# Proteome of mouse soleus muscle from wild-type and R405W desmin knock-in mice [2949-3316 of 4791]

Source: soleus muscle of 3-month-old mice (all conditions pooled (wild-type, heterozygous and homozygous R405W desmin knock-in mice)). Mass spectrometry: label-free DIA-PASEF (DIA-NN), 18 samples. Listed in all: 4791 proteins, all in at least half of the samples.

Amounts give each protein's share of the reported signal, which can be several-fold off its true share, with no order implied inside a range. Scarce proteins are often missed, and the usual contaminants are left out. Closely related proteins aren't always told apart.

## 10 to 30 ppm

| gene | protein |
| --- | --- |
| Abcc1 | Multidrug resistance-associated protein 1 |
| Abcg2 | Broad substrate specificity ATP-binding cassette transporter ABCG2 |
| Acat2 | Acetyl-CoA acetyltransferase, cytosolic |
| Acbd3 | Golgi resident protein GCP60 |
| Acot11 | Acyl-coenzyme A thioesterase 11 |
| Acox3 | Peroxisomal acyl-coenzyme A oxidase 3 |
| Acp2 | Lysosomal acid phosphatase |
| Afg3l1 | Mitochondrial inner membrane m-AAA protease component AFG3L1 |
| Agbl1 | Cytosolic carboxypeptidase 4 |
| Agrn | Agrin |
| Akap8 | A-kinase anchor protein 8 |
| Aktip | AKT-interacting protein |
| Aldh18a1 | Delta-1-pyrroline-5-carboxylate synthase |
| Aldh1a2 | Retinal dehydrogenase 2 |
| Aldh1b1 | Aldehyde dehydrogenase X, mitochondrial |
| Anapc7 | Anaphase-promoting complex subunit 7 |
| Angpt1 | Angiopoietin-1 |
| Angptl7 | Angiopoietin-related protein 7 |
| Ankh | Mineralization regulator ANKH |
| Ankrd17 | Ankyrin repeat domain-containing protein 17 |
| Ap1s2 | AP-1 complex subunit sigma-2 |
| Appl2 | DCC-interacting protein 13-beta |
| Arhgef1 | Rho guanine nucleotide exchange factor 1 |
| Arhgef10l | Rho guanine nucleotide exchange factor 10-like protein |
| Arhgef15 | Rho guanine nucleotide exchange factor 15 |
| Arhgef6 | Rho guanine nucleotide exchange factor 6 |
| Armc6 | Armadillo repeat-containing protein 6 |
| Art5 | Ecto-ADP-ribosyltransferase 5 |
| Asb18 | Ankyrin repeat and SOCS box protein 18 |
| Aspa | Aspartoacylase |
| Atg101 | Autophagy-related protein 101 |
| Atl3 | Atlastin-3 |
| Atp2b4 | Plasma membrane calcium-transporting ATPase 4 |
| Aup1 | Lipid droplet-regulating VLDL assembly factor AUP1 |
| Basp1 | Brain acid soluble protein 1 |
| Bccip | BRCA2 and CDKN1A-interacting protein |
| Brcc3 | Lys-63-specific deubiquitinase BRCC36 |
| C4b | Complement C4-B |
| C9 | Complement component C9 |
| Cars2 | Probable cysteine--tRNA ligase, mitochondrial |
| Cbr3 | Carbonyl reductase [NADPH] 3 |
| Cc2d1b | Coiled-coil and C2 domain-containing protein 1B |
| Ccar1 | Cell division cycle and apoptosis regulator protein 1 |
| Ccar2 | Cell cycle and apoptosis regulator protein 2 |
| Ccdc6 | Coiled-coil domain-containing protein 6 |
| Cd300lg | CMRF35-like molecule 9 |
| Cd44 | CD44 antigen |
| Cd47 | Leukocyte surface antigen CD47 |
| Cd81 | CD81 antigen |
| Cdc37l1 | Hsp90 co-chaperone Cdc37-like 1 |
| Cdc42bpb | Serine/threonine-protein kinase MRCK beta |
| Cdc42ep1 | Cdc42 effector protein 1 |
| Cdkn1b | Cyclin-dependent kinase inhibitor 1B |
| Cebpzos | Protein CEBPZOS |
| Celf2 | CUGBP Elav-like family member 2 |
| Cep68 | Centrosomal protein of 68 kDa |
| Cep70 | Centrosomal protein of 70 kDa |
| Ces1 | Liver carboxylesterase 1 |
| Cfd | Complement factor D |
| Cfi | Complement factor I |
| Chchd2 | Coiled-coil-helix-coiled-coil-helix domain-containing protein 2 |
| Chd5/Chd4 | Chromodomain-helicase-DNA-binding protein 5 |
| Chmp7 | Charged multivesicular body protein 7 |
| Ckmt1 | Creatine kinase U-type, mitochondrial |
| Cnn1 | Calponin-1 |
| Cnst | Consortin |
| Cobll1 | Cordon-bleu protein-like 1 |
| Cog5 | Conserved oligomeric Golgi complex subunit 5 |
| Copz1 | Coatomer subunit zeta-1 |
| Coro1c | Coronin-1C |
| Cpsf6 | Cleavage and polyadenylation specificity factor subunit 6 |
| Creld2 | Protein disulfide isomerase Creld2 |
| Crnkl1 | Crooked neck-like protein 1 |
| Crym | Ketimine reductase mu-crystallin |
| Csad | Cysteine sulfinic acid decarboxylase |
| Csnk1g3/Csnk1g2 | Casein kinase I isoform gamma-3 |
| Ctsl | Procathepsin L |
| Cuedc2 | CUE domain-containing protein 2 |
| Cul4b | Cullin-4B |
| Cybc1 | Cytochrome b-245 chaperone 1 |
| Dab2 | Disabled homolog 2 |
| Dctn6 | Dynactin subunit 6 |
| Ddx3y | ATP-dependent RNA helicase DDX3Y |
| Ddx46 | Probable ATP-dependent RNA helicase DDX46 |
| Dera | Deoxyribose-phosphate aldolase |
| Dido1 | Death-inducer obliterator 1 |
| Dkc1 | H/ACA ribonucleoprotein complex subunit DKC1 |
| Dnaaf5 | Dynein axonemal assembly factor 5 |
| Dnaja1 | DnaJ homolog subfamily A member 1 |
| Dnajc30 | DnaJ homolog subfamily C member 30, mitochondrial |
| Dpp4 | Dipeptidyl peptidase 4 |
| Dus3l | tRNA-dihydrouridine(47) synthase [NAD(P)(+)]-like |
| Edc4 | Enhancer of mRNA-decapping protein 4 |
| Eepd1 | Endonuclease/exonuclease/phosphatase family domain-containing protein 1 |
| Ehhadh | Peroxisomal bifunctional enzyme |
| Eln | Elastin |
| Elp4 | Elongator complex protein 4 |
| Elp5 | Elongator complex protein 5 |
| Eng | Endoglin |
| Enpep | Glutamyl aminopeptidase |
| Eps15 | Epidermal growth factor receptor substrate 15 |
| Ergic3 | Endoplasmic reticulum-Golgi intermediate compartment protein 3 |
| Erh | Enhancer of rudimentary homolog |
| Erlin2 | Erlin-2 |
| Exoc1 | Exocyst complex component 1 |
| Exoc5 | Exocyst complex component 5 |
| Exoc7 | Exocyst complex component 7 |
| Exosc4 | Exosome complex component RRP41 |
| Ezr | Ezrin |
| Farp1 | FERM, ARHGEF and pleckstrin domain-containing protein 1 |
| Fastkd2 | FAST kinase domain-containing protein 2, mitochondrial |
| Fbxw5 | F-box/WD repeat-containing protein 5 |
| Fip1l1 | Pre-mRNA 3'-end-processing factor FIP1 |
| Fkbp8 | Peptidyl-prolyl cis-trans isomerase FKBP8 |
| Fxr2 | RNA-binding protein FXR2 |
| Gamt | Guanidinoacetate N-methyltransferase |
| Ganc | Neutral alpha-glucosidase C |
| Gba1 | Lysosomal acid glucosylceramidase |
| Gdpd1 | Lysophospholipase D GDPD1 |
| Glg1 | Golgi apparatus protein 1 |
| Gnpda2 | Glucosamine-6-phosphate deaminase 2 |
| Golga7 | Golgin subfamily A member 7 |
| Gosr2 | Golgi SNAP receptor complex member 2 |
| Gsdma | Gasdermin-A |
| Gstt2 | Glutathione S-transferase theta-2 |
| Gtf2i | General transcription factor II-I |
| Guf1 | Translation factor Guf1, mitochondrial |
| H2az2/H2az1 | Histone H2A.V |
| Hacd1 | Very-long-chain (3R)-3-hydroxyacyl-CoA dehydratase 1 |
| Haghl | Hydroxyacylglutathione hydrolase-like protein |
| Hars2 | Histidine--tRNA ligase, mitochondrial |
| Hcfc1 | Host cell factor 1 |
| Hint3 | Adenosine 5'-monophosphoramidase HINT3 |
| Hmbs | Porphobilinogen deaminase |
| Hpca/Hpcal1 | Neuron-specific calcium-binding protein hippocalcin |
| Hsd17b11 | Estradiol 17-beta-dehydrogenase 11 |
| Icam2 | Intercellular adhesion molecule 2 |
| Idi1 | Isopentenyl-diphosphate Delta-isomerase 1 |
| Ifi204 | Interferon-activable protein 204 |
| Ifit3 | Interferon-induced protein with tetratricopeptide repeats 3 |
| Inhca | Inhibitor of carbonic anhydrase |
| Insr | Insulin receptor |
| Irf3 | Interferon regulatory factor 3 |
| Isyna1 | Inositol-3-phosphate synthase 1 |
| Itgb2 | Integrin beta-2 |
| Iws1 | Protein IWS1 homolog |
| Jmy | Junction-mediating and -regulatory protein |
| Kank2 | KN motif and ankyrin repeat domain-containing protein 2 |
| Kif2a | Kinesin-like protein KIF2A |
| Klhl21 | Kelch-like protein 21 |
| Krt19 | Keratin, type I cytoskeletal 19 |
| Lactb | Serine beta-lactamase-like protein LACTB, mitochondrial |
| Lamtor2 | Ragulator complex protein LAMTOR2 |
| Larp4b | La-related protein 4B |
| Lemd3 | Inner nuclear membrane protein Man1 |
| Lrrc20 | Leucine-rich repeat-containing protein 20 |
| Lrrc38 | Leucine-rich repeat-containing protein 38 |
| Lsm2 | U6 snRNA-associated Sm-like protein LSm2 |
| Luc7l3 | Luc7-like protein 3 |
| Lyar | Cell growth-regulating nucleolar protein |
| Lypla2 | Acyl-protein thioesterase 2 |
| Lyplal1 | Lysophospholipase-like protein 1 |
| Maip1 | m-AAA protease-interacting protein 1, mitochondrial |
| Malsu1 | Mitochondrial assembly of ribosomal large subunit protein 1 |
| Man2a2 | Alpha-mannosidase 2x |
| Map1s | Microtubule-associated protein 1S |
| Mark2 | Serine/threonine-protein kinase MARK2 |
| Mbl2 | Mannose-binding protein C |
| Mcee | Methylmalonyl-CoA epimerase, mitochondrial |
| Mcm2 | DNA replication licensing factor MCM2 |
| Mepce | 7SK snRNA methylphosphate capping enzyme |
| Mettl15 | 12S rRNA N(4)-cytidine methyltransferase METTL15 |
| Mfsd3 | Major facilitator superfamily domain-containing protein 3 |
| Mgst1 | Microsomal glutathione S-transferase 1 |
| Mknk1 | MAP kinase-interacting serine/threonine-protein kinase 1 |
| Mmp2 | 72 kDa type IV collagenase |
| Mms19 | MMS19 nucleotide excision repair protein homolog |
| Mrpl30 | Large ribosomal subunit protein uL30m |
| Mrpl48 | Large ribosomal subunit protein mL48 |
| Mrpl50 | Large ribosomal subunit protein mL50 |
| Mrpl54 | Large ribosomal subunit protein mL54 |
| Mrpl55 | Large ribosomal subunit protein mL55 |
| Mrps25 | Small ribosomal subunit protein mS25 |
| Mtch1 | Mitochondrial carrier homolog 1 |
| Mtfr1l | Mitochondrial fission regulator 1-like |
| Mtg1 | Mitochondrial ribosome-associated GTPase 1 |
| Mtmr1 | Phosphatidylinositol-3-phosphate phosphatase MTMR1 |
| Mtmr6 | Phosphatidylinositol-3,5-bisphosphate 3-phosphatase MTMR6 |
| Mtpap | Poly(A) RNA polymerase, mitochondrial |
| Mtrfr | Mitochondrial translation release factor in rescue |
| Myct1 | Myc target protein 1 |
| Myef2 | Myelin expression factor 2 |
| Myo1b | Unconventional myosin-Ib |
| Myo1d | Unconventional myosin-Id |
| N4bp1 | NEDD4-binding protein 1 |
| Ncstn | Nicastrin |
| Nde1 | Nuclear distribution protein nudE homolog 1 |
| Nedd1 | Protein NEDD1 |
| Nenf | Neudesin |
| Neurl1 | E3 ubiquitin-protein ligase NEURL1 |
| Nf2 | Merlin |
| Nit1 | Deaminated glutathione amidase |
| Nme3 | Nucleoside diphosphate kinase 3 |
| Nob1 | RNA-binding protein NOB1 |
| Npc1 | NPC intracellular cholesterol transporter 1 |
| Ntpcr | Cancer-related nucleoside-triphosphatase homolog |
| Nufip2 | FMR1-interacting protein NUFIP2 |
| Numb | Protein numb homolog |
| Nup107 | Nuclear pore complex protein Nup107 |
| Nup155 | Nuclear pore complex protein Nup155 |
| Nup214 | Nuclear pore complex protein Nup214 |
| Nup35 | Nucleoporin NUP35 |
| Oard1 | ADP-ribose glycohydrolase OARD1 |
| Orc4 | Origin recognition complex subunit 4 |
| Osbpl11/Osbpl10 | Oxysterol-binding protein-related protein 11 |
| Osbpl2 | Oxysterol-binding protein-related protein 2 |
| P4ha1 | Prolyl 4-hydroxylase subunit alpha-1 |
| Pabpn1 | Polyadenylate-binding protein 2 |
| Pacs1 | Phosphofurin acidic cluster sorting protein 1 |
| Parg | Poly(ADP-ribose) glycohydrolase |
| Pde4d/Pde4a | 3',5'-cyclic-AMP phosphodiesterase 4D |
| Pex6 | Peroxisomal ATPase PEX6 |
| Pfas | Phosphoribosylformylglycinamidine synthase |
| Pfdn6 | Prefoldin subunit 6 |
| Pgs1 | CDP-diacylglycerol--glycerol-3-phosphate 3-phosphatidyltransferase, mitochondrial |
| Phgdh | D-3-phosphoglycerate dehydrogenase |
| Phldb1 | Pleckstrin homology-like domain family B member 1 |
| Phospho2 | Pyridoxal phosphate phosphatase PHOSPHO2 |
| Pi16 | Peptidase inhibitor 16 |
| Pik3ca | Phosphatidylinositol 4,5-bisphosphate 3-kinase catalytic subunit alpha isoform |
| Pik3r1 | Phosphatidylinositol 3-kinase regulatory subunit alpha |
| Pithd1 | PITH domain-containing protein 1 |
| Pkn2 | Serine/threonine-protein kinase N2 |
| Plaat1 | Phospholipase A and acyltransferase 1 |
| Plbd2 | Putative phospholipase B-like 2 |
| Plcb3 | 1-phosphatidylinositol 4,5-bisphosphate phosphodiesterase beta-3 |
| Plekha1 | Pleckstrin homology domain-containing family A member 1 |
| Plekhf1 | Pleckstrin homology domain-containing family F member 1 |
| Plekhf2 | Pleckstrin homology domain-containing family F member 2 |
| Plgrkt | Plasminogen receptor (KT) |
| Plxdc1 | Plexin domain-containing protein 1 |
| Plxna2/Plxna4 | Plexin-A2 |
| Pnkp | Bifunctional polynucleotide phosphatase/kinase |
| Pnpo | Pyridoxine-5'-phosphate oxidase |
| Ppfibp1/Ppfibp2 | Liprin-beta-1 |
| Ppp1r12c | Protein phosphatase 1 regulatory subunit 12C |
| Ppp1r27 | Protein phosphatase 1 regulatory subunit 27 |
| Ppp3cc | Serine/threonine-protein phosphatase 2B catalytic subunit gamma isoform |
| Ppp6r2 | Serine/threonine-protein phosphatase 6 regulatory subunit 2 |
| Prnp | Major prion protein |
| Prodh | Proline dehydrogenase 1, mitochondrial |
| Prpf3 | U4/U6 small nuclear ribonucleoprotein Prp3 |
| Prpf4 | U4/U6 small nuclear ribonucleoprotein Prp4 |
| Prpf40a | Pre-mRNA-processing factor 40 homolog A |
| Prpsap2 | Phosphoribosyl pyrophosphate synthase-associated protein 2 |
| Prrc2a | Protein PRRC2A |
| Prss29/Prss28/Prss48/… | Serine protease 29 |
| Psmf1 | Proteasome inhibitor PI31 subunit |
| Psmg2 | Proteasome assembly chaperone 2 |
| Psmg3 | Proteasome assembly chaperone 3 |
| Ptbp2 | Polypyrimidine tract-binding protein 2 |
| Ptbp3 | Polypyrimidine tract-binding protein 3 |
| Ptgs1 | Prostaglandin G/H synthase 1 |
| Ptpmt1 | Phosphatidylglycerophosphatase and protein-tyrosine phosphatase 1 |
| Ptpn1 | Tyrosine-protein phosphatase non-receptor type 1 |
| Q6PIU9 | Uncharacterized protein FLJ45252 homolog |
| Qsox1 | Sulfhydryl oxidase 1 |
| R3hdm4 | R3H domain-containing protein 4 |
| Rab3gap1 | Rab3 GTPase-activating protein catalytic subunit |
| Rab3gap2 | Rab3 GTPase-activating protein non-catalytic subunit |
| Rab8a | Ras-related protein Rab-8A |
| Rabggtb | Geranylgeranyl transferase type-2 subunit beta |
| Rars2 | Probable arginine--tRNA ligase, mitochondrial |
| Rbck1 | RanBP-type and C3HC4-type zinc finger-containing protein 1 |
| Rbm25 | RNA-binding protein 25 |
| Rbp1 | Retinol-binding protein 1 |
| Rbp4 | Retinol-binding protein 4 |
| Retreg3 | Reticulophagy regulator 3 |
| Rfk | Riboflavin kinase |
| Rps6ka5 | Ribosomal protein S6 kinase alpha-5 |
| Rragd | Ras-related GTP-binding protein D |
| Rrm1 | Ribonucleoside-diphosphate reductase large subunit |
| Rrp12 | RRP12-like protein |
| Rrp9 | U3 small nucleolar RNA-interacting protein 2 |
| Rtn1 | Reticulon-1 |
| Sart1 | U4/U6.U5 tri-snRNP-associated protein 1 |
| Sart3 | Spliceosome associated factor 3, U4/U6 recycling protein |
| Scamp3 | Secretory carrier-associated membrane protein 3 |
| Sco2 | Protein SCO2 homolog, mitochondrial |
| Sdf2 | Stromal cell-derived factor 2 |
| Sdhaf4 | Succinate dehydrogenase assembly factor 4, mitochondrial |
| Sec16a | Protein transport protein Sec16A |
| Sephs2 | Selenide, water dikinase 2 |
| Septin4 | Septin-4 |
| Serpina10 | Protein Z-dependent protease inhibitor |
| Sgpl1 | Sphingosine-1-phosphate lyase 1 |
| Shank3 | SH3 and multiple ankyrin repeat domains protein 3 |
| Skic8 | Superkiller complex protein 8 |
| Slc20a2 | Sodium-dependent phosphate transporter 2 |
| Slc25a35 | Solute carrier family 25 member 35 |
| Slc30a9 | Proton-coupled zinc antiporter SLC30A9, mitochondrial |
| Slc41a3 | Solute carrier family 41 member 3 |
| Smarca1/Smarca5 | SWI/SNF-related matrix-associated actin-dependent regulator of chromatin subfamily A member 1 |
| Smarcc2 | SWI/SNF complex subunit SMARCC2 |
| Smcr8 | Guanine nucleotide exchange protein SMCR8 |
| Smg8 | Nonsense-mediated mRNA decay factor SMG8 |
| Smim12 | Small integral membrane protein 12 |
| Snap47 | Synaptosomal-associated protein 47 |
| Snrnp40 | U5 small nuclear ribonucleoprotein 40 kDa protein |
| Snx17 | Sorting nexin-17 |
| Snx6 | Sorting nexin-6 |
| St3gal5 | Lactosylceramide alpha-2,3-sialyltransferase |
| Stat1 | Signal transducer and activator of transcription 1 |
| Stim2 | Stromal interaction molecule 2 |
| Stradb | STE20-related kinase adapter protein beta |
| Strn4 | Striatin-4 |
| Stt3b | Dolichyl-diphosphooligosaccharide--protein glycosyltransferase subunit STT3B |
| Stx5 | Syntaxin-5 |
| Stxbp1 | Syntaxin-binding protein 1 |
| Styxl2 | Serine/threonine/tyrosine-interacting-like protein 2 |
| Sumo1 | Small ubiquitin-related modifier 1 |
| Surf6 | Surfeit locus protein 6 |
| Swap70 | Switch-associated protein 70 |
| Synj1 | Synaptojanin-1 |
| Synj2bp | Synaptojanin-2-binding protein |
| Tarbp2 | RISC-loading complex subunit TARBP2 |
| Tax1bp3 | Tax1-binding protein 3 |
| Tbc1d1 | TBC1 domain family member 1 |
| Tbc1d15 | TBC1 domain family member 15 |
| Tbc1d22a | TBC1 domain family member 22A |
| Tbc1d24 | TBC1 domain family member 24 |
| Tbc1d4 | TBC1 domain family member 4 |
| Tmf1 | TATA element modulatory factor |
| Tnik/Map4k4/Mink1 | Traf2 and NCK-interacting protein kinase |
| Tnpo3 | Transportin-3 |
| Tppp | Tubulin polymerization-promoting protein |
| Trappc3 | Trafficking protein particle complex subunit 3 |
| Trappc4 | Trafficking protein particle complex subunit 4 |
| Trmt112 | Multifunctional methyltransferase subunit TRM112-like protein |
| Tsen34 | tRNA-splicing endonuclease subunit Sen34 |
| Ttc7b | Tetratricopeptide repeat protein 7B |
| Ttc9 | Tetratricopeptide repeat protein 9A |
| Txnl4a | Thioredoxin-like protein 4A |
| Txnrd3 | Thioredoxin reductase 3 |
| U2af1 | Splicing factor U2AF 35 kDa subunit |
| U2surp | U2 snRNP-associated SURP motif-containing protein |
| Ube2d2/Ube2d2b/Ube2d3 | Ubiquitin-conjugating enzyme E2 D2 |
| Ube2z | Ubiquitin-conjugating enzyme E2 Z |
| Ube3c | Ubiquitin-protein ligase E3C |
| Ubqln4 | Ubiquilin-4 |
| Ubr3 | E3 ubiquitin-protein ligase UBR3 |
| Ufsp2 | Ufm1-specific protease 2 |
| Ugdh | UDP-glucose 6-dehydrogenase |
| Uqcc5 | Ubiquinol-cytochrome c reductase complex assembly factor 5 |
| Usp24 | Ubiquitin carboxyl-terminal hydrolase 24 |
| Vgll2 | Transcription cofactor vestigial-like protein 2 |
| Vipas39 | Spermatogenesis-defective protein 39 homolog |
| Vma22 | Vacuolar ATPase assembly protein VMA22 |
| Vps4b | Vacuolar protein sorting-associated protein 4B |
| Vta1 | Vacuolar protein sorting-associated protein VTA1 homolog |
| Wasf2 | Actin-binding protein WASF2 |
| Washc2 | WASH complex subunit 2 |
| Wbp11 | WW domain-binding protein 11 |
| Wbp2 | WW domain-binding protein 2 |
| Wdr5 | WD repeat-containing protein 5 |
| Wipi2 | WD repeat domain phosphoinositide-interacting protein 2 |
| Xpo4 | Exportin-4 |
| Zc3h18 | Zinc finger CCCH domain-containing protein 18 |